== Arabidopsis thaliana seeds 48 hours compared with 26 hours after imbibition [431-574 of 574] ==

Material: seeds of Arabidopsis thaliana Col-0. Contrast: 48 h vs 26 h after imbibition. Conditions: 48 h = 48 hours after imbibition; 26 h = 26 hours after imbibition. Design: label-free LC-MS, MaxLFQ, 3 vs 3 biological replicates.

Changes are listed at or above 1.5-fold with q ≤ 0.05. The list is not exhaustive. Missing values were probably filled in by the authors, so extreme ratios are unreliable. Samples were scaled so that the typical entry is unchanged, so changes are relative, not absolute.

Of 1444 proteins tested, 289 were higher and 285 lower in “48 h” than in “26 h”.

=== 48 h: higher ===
AHB2 (Anaerobic nitrite reductase AHB2) [O24521]: 2.3-fold, 3/3 agree, q=0.02; rpl16 (Large ribosomal subunit protein uL16c) [P56793]: 2.3-fold, 3/3 agree, q=0.04; UPP (Uracil phosphoribosyltransferase, chloroplastic) [Q9M336]: 2.3-fold, 3/3 agree, q=0.05; ASP1 (Aspartate aminotransferase, mitochondrial) [P46643]: 2.3-fold, 3/3 agree, q=7e-05; RPS28C (Small ribosomal subunit protein eS28x) [P34789]: 2.3-fold, 3/3 agree, q=0.004; MPPbeta (Probable mitochondrial-processing peptidase subunit beta, mitochondrial) [Q42290]: 2.3-fold, 3/3 agree, q=0.004; MEC18.18 (Aha1 domain-containing protein) [Q9LHL7]: 2.3-fold, 3/3 agree, q=0.04; GLO1 (Glycolate oxidase 1) [Q9LRR9]: 2.3-fold, 3/3 agree, q=0.05; GRXS15 (Monothiol glutaredoxin-S15, mitochondrial) [Q8LBK6]: 2.2-fold, 3/3 agree, q=0.05.
GDI2 (Guanosine nucleotide diphosphate dissociation inhibitor 2) [O24653]: 2.2-fold, 3/3 agree, q=0.001; RIBA1 (Bifunctional riboflavin biosynthesis protein RIBA 1, chloroplastic) [P47924]: 2.2-fold, 3/3 agree, q=0.03; MS1 (5-methyltetrahydropteroyltriglutamate--homocysteine methyltransferase 1) [O50008]: 2.2-fold, 3/3 agree, q=8e-06; APS1 (ATP sulfurylase 1, chloroplastic) [Q9LIK9]: 2.2-fold, 3/3 agree, q=0.003; HSP90-5 (Heat shock protein 90-5, chloroplastic) [Q9SIF2]: 2.2-fold, 3/3 agree, q=0.0001; At2g35010 (Thioredoxin O1, mitochondrial) [O64764]: 2.1-fold, 3/3 agree, q=0.04; TUFA (Elongation factor Tu, chloroplastic) [P17745]: 2.1-fold, 3/3 agree, q=2e-05; CPN10 (10 kDa chaperonin, mitochondrial) [P34893]: 2.1-fold, 3/3 agree, q=0.0009; PGM1 (2,3-bisphosphoglycerate-independent phosphoglycerate mutase 1) [O04499]: 2.1-fold, 3/3 agree, q=0.0005.
FKBP15-2 (Peptidyl-prolyl cis-trans isomerase FKBP15-2) [Q38936]: 2-fold, 3/3 agree, q=0.05; AT2G34470 (Urease accessory protein G) [F4IHW4]: 2-fold, 3/3 agree, q=0.01; At2g37660 (Uncharacterized protein At2g37660, chloroplastic) [O80934]: 2-fold, 3/3 agree, q=0.01; At5g39570 (Uncharacterized protein At5g39570) [Q9FKA5]: 2-fold, 3/3 agree, q=0.007; BXL7 (Probable beta-D-xylosidase 7) [Q9SGZ5]: 2-fold, 3/3 agree, q=0.003; HSP70-9 (Heat shock 70 kDa protein 9, mitochondrial) [Q8GUM2]: 1.9-fold, 3/3 agree, q=0.009; SCP2 (Sterol carrier protein 2) [Q9FMN0]: 1.9-fold, 3/3 agree, q=2e-05; PPOX1 (Protoporphyrinogen oxidase 1, chloroplastic) [P55826]: 1.9-fold, 3/3 agree, q=0.05; RBCS-1A (Ribulose bisphosphate carboxylase small subunit 1A, chloroplastic) [P10795]: 1.9-fold, 3/3 agree, q=0.0008.
TUBA4 (Tubulin alpha-4 chain) [Q0WV25]: 1.9-fold, 3/3 agree, q=0.0002; RPL6A (Large ribosomal subunit protein eL6z) [Q9FZ76]: 1.9-fold, 3/3 agree, q=0.002; RPS11C (Small ribosomal subunit protein uS17x) [P42733]: 1.9-fold, 3/3 agree, q=0.01; RPL34B (Large ribosomal subunit protein eL34y) [Q9FE65]: 1.8-fold, 3/3 agree, q=0.02; PTAC12 (Protein PLASTID TRANSCRIPTIONALLY ACTIVE 12, chloroplastic) [F4IHY7]: 1.8-fold, 3/3 agree, q=0.05; AT3G55280 (60S ribosomal protein L23a-2) [A8MS83]: 1.8-fold, 3/3 agree, q=8e-05; AT4G08390 (L-ascorbate peroxidase S, chloroplastic/mitochondrial) [F4JFY5]: 1.8-fold, 3/3 agree, q=0.02; GSTF9 (Glutathione S-transferase F9) [O80852]: 1.8-fold, 3/3 agree, q=7e-05; At5g08690 (ATP synthase subunit beta-2, mitochondrial) [P83484]: 1.8-fold, 3/3 agree, q=0.002.
At4g28440 (Uncharacterized protein At4g28440) [O49453]: 1.8-fold, 3/3 agree, q=0.001; RPS19C (Small ribosomal subunit protein eS19x) [Q9FNP8]: 1.8-fold, 3/3 agree, q=0.003; AT3G03250 (Probable UTP--glucose-1-phosphate uridylyltransferase 2) [A0A1I9LT03]: 1.8-fold, 3/3 agree, q=0.002; At1g73230 (Nascent polypeptide-associated complex subunit beta) [Q9CAT7]: 1.8-fold, 3/3 agree, q=0.01; RPL17A (Large ribosomal subunit protein uL22z) [Q93VI3]: 1.8-fold, 3/3 agree, q=0.0001; RPS27AC (Ubiquitin-ribosomal protein eS31x fusion protein) [P59233]: 1.7-fold, 3/3 agree, q=0.003; RPL15B (Large ribosomal subunit protein eL15y) [Q8VYF1]: 1.7-fold, 3/3 agree, q=0.0002; PURA (Adenylosuccinate synthetase, chloroplastic) [Q96529]: 1.7-fold, 3/3 agree, q=0.03; CLPC1 (Chaperone protein ClpC1, chloroplastic) [Q9FI56]: 1.7-fold, 3/3 agree, q=3e-05.
HSP70-6 (Heat shock 70 kDa protein 6, chloroplastic) [Q9STW6]: 1.7-fold, 3/3 agree, q=5e-05; NDPK3 (Nucleoside diphosphate kinase III, chloroplastic/mitochondrial) [O49203]: 1.7-fold, 3/3 agree, q=0.0003; RPL10AB (Large ribosomal subunit protein uL1y) [P59230]: 1.7-fold, 3/3 agree, q=0.01; TUBB3 (Tubulin beta-3 chain) [Q9ASR0]: 1.7-fold, 3/3 agree, q=8e-05; GLY3 (Persulfide dioxygenase ETHE1 homolog, mitochondrial) [Q9C8L4]: 1.7-fold, 3/3 agree, q=0.03; RPS20A (Small ribosomal subunit protein uS10z/uS10x) [P49200]: 1.7-fold, 3/3 agree, q=0.0001; RPS23B (Small ribosomal subunit protein uS12y) [P49201]: 1.7-fold, 3/3 agree, q=0.005; RANBP1A (Ran-binding protein 1 homolog a) [Q9LMK7]: 1.7-fold, 3/3 agree, q=0.03; AT5G02870 (60S ribosomal protein L4-2) [F4KDU5]: 1.7-fold, 3/3 agree, q=0.007.
AAC1 (ADP,ATP carrier protein 1, mitochondrial) [P31167]: 1.7-fold, 3/3 agree, q=0.02; BTF3 (Basic transcription factor 3) [Q9SMW7]: 1.7-fold, 3/3 agree, q=0.001; RPS20B (Small ribosomal subunit protein uS10y) [Q9STY6]: 1.6-fold, 3/3 agree, q=0.004; PCK1 (Phosphoenolpyruvate carboxykinase (ATP) 1) [Q9T074]: 1.6-fold, 3/3 agree, q=0.0004; RPL7AB (Large ribosomal subunit protein eL8y) [Q9LZH9]: 1.6-fold, 3/3 agree, q=0.04; At3g62530 (ARM repeat superfamily protein) [Q94K48]: 1.6-fold, 3/3 agree, q=0.0008; CRT2 (Calreticulin-2) [Q38858]: 1.6-fold, 3/3 agree, q=0.0003; PAP3 (Probable plastid-lipid-associated protein 3, chloroplastic) [O82291]: 1.6-fold, 3/3 agree, q=0.02; AT3G62030 (Peptidyl-prolyl cis-trans isomerase) [F4IX28]: 1.6-fold, 3/3 agree, q=0.0007.
RPL35A (Large ribosomal subunit protein uL29z) [Q9SF53]: 1.6-fold, 3/3 agree, q=0.01; RPS24B (Small ribosomal subunit protein eS24y) [Q8LC83]: 1.6-fold, 3/3 agree, q=0.05; FBA2 (Fructose-bisphosphate aldolase 2, chloroplastic) [Q944G9]: 1.6-fold, 3/3 agree, q=0.0001; ACO3 (Aconitate hydratase 3, mitochondrial) [Q9SIB9]: 1.6-fold, 3/3 agree, q=2e-05; RPL26A (Large ribosomal subunit protein uL24z) [P51414]: 1.5-fold, 3/3 agree, q=0.0006; ASP3 (Aspartate aminotransferase 3, chloroplastic) [P46644]: 1.5-fold, 3/3 agree, q=0.008; RACK1B (Small ribosomal subunit protein RACK1y) [Q9C4Z6]: 1.5-fold, 3/3 agree, q=0.005; AT4G24190 (Endoplasmin homolog) [F4JQ55]: 1.5-fold, 3/3 agree, q=0.0005; GRF3 (14-3-3-like protein GF14 psi) [P42644]: 1.5-fold, 3/3 agree, q=5e-05.
At2g31390 (Probable fructokinase-1) [Q9SID0]: 1.5-fold, 3/3 agree, q=0.02; PDX13 (Pyridoxal 5'-phosphate synthase subunit PDX1.3) [Q8L940]: 1.5-fold, 3/3 agree, q=0.03.

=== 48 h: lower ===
CSY4 (Citrate synthase 4, mitochondrial) [P20115]: 1.9-fold, 3/3 agree, q=0.0002; At5g01300 (PEBP (Phosphatidylethanolamine-binding protein) family protein) [Q9M042]: 1.9-fold, 3/3 agree, q=2e-05; At5g07830 (Heparanase-like protein 1) [Q9FF10]: 1.9-fold, 3/3 agree, q=0.0002; STR1 (Thiosulfate/3-mercaptopyruvate sulfurtransferase 1, mitochondrial) [O64530]: 1.9-fold, 3/3 agree, q=0.0004; FLA8 (Fasciclin-like arabinogalactan protein 8) [O22126]: 1.9-fold, 3/3 agree, q=0.007; ENO1 (Enolase 1, chloroplastic) [Q9C9C4]: 1.9-fold, 3/3 agree, q=0.001; RAD52-2 (DNA repair RAD52-like protein 2, chloroplastic) [Q9FIJ4]: 1.9-fold, 3/3 agree, q=0.009; CYOP (Probable cytosolic oligopeptidase A) [Q949P2]: 1.8-fold, 3/3 agree, q=0.01; DGR2 (Protein DUF642 L-GALACTONO-1,4-LACTONE-RESPONSIVE GENE 2) [Q94F20]: 1.8-fold, 3/3 agree, q=0.03; AT1G47540 (Defensin-like protein 192) [F4HTA0]: 1.8-fold, 3/3 agree, q=2e-05; GH3.15 (Indole-3-acetic acid-amido synthetase GH3.15) [Q8GZ29]: 1.8-fold, 3/3 agree, q=0.05; ARPN (Basic blue protein) [Q8LG89]: 1.8-fold, 3/3 agree, q=0.002; SCS (Calcium-binding EF-hand family protein) [Q9T0I9]: 1.8-fold, 3/3 agree, q=0.002; F27H5_130 (Palmitoyl-protein thioesterase 1) [Q9LY31]: 1.8-fold, 3/3 agree, q=0.05; ACT7 (Actin-7) [P53492]: 1.8-fold, 3/3 agree, q=1e-05; TRA2 (Aldolase-type TIM barrel family protein) [Q9LYR4]: 1.8-fold, 3/3 agree, q=0.0002; CYP18-3 (Peptidyl-prolyl cis-trans isomerase CYP18-3) [P34790]: 1.8-fold, 3/3 agree, q=1e-05; RPN6 (26S proteasome non-ATPase regulatory subunit 11 homolog) [Q9LP45]: 1.8-fold, 3/3 agree, q=0.03.
XYLA (Xylose isomerase) [Q9FKK7]: 1.8-fold, 3/3 agree, q=0.0001; SDH (Sorbitol dehydrogenase) [Q9FJ95]: 1.8-fold, 3/3 agree, q=0.001; NLP3 (Omega-amidase, chloroplastic) [Q8RUF8]: 1.8-fold, 3/3 agree, q=0.03; GGAT2 (Glutamate--glyoxylate aminotransferase 2) [Q9S7E9]: 1.8-fold, 3/3 agree, q=0.003; At4g36700 (Vicilin-like seed storage protein At4g36700) [F4JQG6]: 1.7-fold, 3/3 agree, q=1e-05; KAS1 (3-oxoacyl-[acyl-carrier-protein] synthase I, chloroplastic) [P52410]: 1.7-fold, 3/3 agree, q=2e-05; CLPR4 (ATP-dependent Clp protease proteolytic subunit-related protein 4, chloroplastic) [Q8LB10]: 1.7-fold, 3/3 agree, q=0.05; AGP31 (Non-classical arabinogalactan protein 31) [Q9FZA2]: 1.7-fold, 3/3 agree, q=9e-05; PGIC (Glucose-6-phosphate isomerase, cytosolic) [P34795]: 1.7-fold, 3/3 agree, q=0.007; AT2G14170 (Methylmalonate-semialdehyde dehydrogenase [acylating], mitochondrial) [A8MQR6]: 1.7-fold, 3/3 agree, q=0.003; ALAAT1 (Alanine aminotransferase 1, mitochondrial) [F4I7I0]: 1.7-fold, 3/3 agree, q=0.004; GDPDL4 (Glycerophosphodiester phosphodiesterase GDPDL4) [Q9FJ62]: 1.7-fold, 3/3 agree, q=0.005; NAA15 (N-terminal acetyltransferase A complex auxiliary subunit NAA15) [Q8VZM1]: 1.7-fold, 3/3 agree, q=0.02; At1g60710 (Probable aldo-keto reductase 4) [Q93ZN2]: 1.7-fold, 3/3 agree, q=0.002; T12E18_90 (AT3g54400/T12E18_90) [Q9M2U7]: 1.7-fold, 3/3 agree, q=0.001; UGP1 (UTP--glucose-1-phosphate uridylyltransferase 1) [P57751]: 1.7-fold, 3/3 agree, q=6e-05; At4g13360 (3-hydroxyisobutyryl-CoA hydrolase-like protein 3, mitochondrial) [Q9T0K7]: 1.7-fold, 3/3 agree, q=0.003; SAP1 (Eukaryotic aspartyl protease family protein) [Q9ZVS5]: 1.7-fold, 3/3 agree, q=0.05.
PRXIIB (Peroxiredoxin-2B) [Q9XEX2]: 1.7-fold, 3/3 agree, q=7e-05; MDB19.5 (Alpha/beta-Hydrolases superfamily protein) [Q94JY3]: 1.7-fold, 3/3 agree, q=0.007; MOD1 (Enoyl-[acyl-carrier-protein] reductase [NADH], chloroplastic) [Q9SLA8]: 1.7-fold, 3/3 agree, q=8e-05; ACCT2 (Acetyl-CoA acetyltransferase 2) [Q8S4Y1]: 1.7-fold, 3/3 agree, q=0.0004; AT2G30620 (Histone H1.2) [F4INW2]: 1.7-fold, 3/3 agree, q=0.03; TGG1 (Myrosinase 1) [P37702]: 1.7-fold, 3/3 agree, q=0.0003; At3g15090 (AT3g15090/K15M2_24) [Q9LK96]: 1.7-fold, 3/3 agree, q=0.04; PLAT1 (PLAT domain-containing protein 1) [O65660]: 1.7-fold, 3/3 agree, q=0.004; PER1 (1-Cys peroxiredoxin PER1) [O04005]: 1.7-fold, 3/3 agree, q=0.0004; GSTF2 (Glutathione S-transferase F2) [P46422]: 1.6-fold, 3/3 agree, q=0.0002; AT1G70730 (Probable phosphoglucomutase, cytoplasmic 2) [F4I6W4]: 1.6-fold, 3/3 agree, q=0.0005; At2g19940 (Probable N-acetyl-gamma-glutamyl-phosphate reductase, chloroplastic) [Q93Z70]: 1.6-fold, 3/3 agree, q=0.02; ARF2-A (ADP-ribosylation factor 2-A) [Q9LQC8]: 1.6-fold, 3/3 agree, q=0.03; THI1 (Thiamine thiazole synthase, chloroplastic) [Q38814]: 1.6-fold, 3/3 agree, q=0.005; PYD1 (Dihydropyrimidine dehydrogenase (NADP(+)), chloroplastic) [Q9LVI9]: 1.6-fold, 3/3 agree, q=0.0008; AT5G65430 (14-3-3-like protein GF14 kappa) [F4KHY7]: 1.6-fold, 3/3 agree, q=0.01; At5g13980 (Probable alpha-mannosidase At5g13980) [Q8LPJ3]: 1.6-fold, 3/3 agree, q=0.0004; CCT2 (T-complex protein 1 subunit beta) [Q940P8]: 1.6-fold, 3/3 agree, q=0.01.
GPX6 (Probable phospholipid hydroperoxide glutathione peroxidase 6, mitochondrial) [O48646]: 1.6-fold, 3/3 agree, q=0.0004; At5g11420 (BIIDXI-like protein At5g11420) [Q9LYE7]: 1.6-fold, 3/3 agree, q=0.05; PYRE-F (Uridine 5'-monophosphate synthase) [Q42586]: 1.5-fold, 3/3 agree, q=0.03; APM1 (Aminopeptidase M1) [Q8VZH2]: 1.5-fold, 3/3 agree, q=0.04; At2g34040 (Apoptosis inhibitory protein 5 (API5)) [F4IGU7]: 1.5-fold, 3/3 agree, q=0.05; GSTU20 (Glutathione S-transferase U20) [Q8L7C9]: 1.5-fold, 3/3 agree, q=0.001; AGAL3 (Alpha-galactosidase 3) [Q8VXZ7]: 1.5-fold, 3/3 agree, q=0.01; OOP (Organellar oligopeptidase A, chloroplastic/mitochondrial) [Q94AM1]: 1.5-fold, 3/3 agree, q=0.008; GSTU19 (Glutathione S-transferase U19) [Q9ZRW8]: 1.5-fold, 3/3 agree, q=0.0002; SOX (Sulfite oxidase) [Q9S850]: 1.5-fold, 3/3 agree, q=0.04; HSP17.7 (17.7 kDa class II heat shock protein) [O81822]: 1.5-fold, 3/3 agree, q=0.0008; RFNR1 (Ferredoxin--NADP reductase, root isozyme 1, chloroplastic) [Q9M0V6]: 1.5-fold, 3/3 agree, q=0.01; ALDH2B4 (Aldehyde dehydrogenase family 2 member B4, mitochondrial) [Q9SU63]: 1.5-fold, 3/3 agree, q=0.01; LTP2 (Non-specific lipid-transfer protein 2) [Q9S7I3]: 1.5-fold, 3/3 agree, q=0.0003; TSBTYPE2 (tryptophan synthase) [Q9FFW8]: 1.5-fold, 3/3 agree, q=0.008; PAE1 (Proteasome subunit alpha type-5-A) [O81149]: 1.5-fold, 3/3 agree, q=0.04.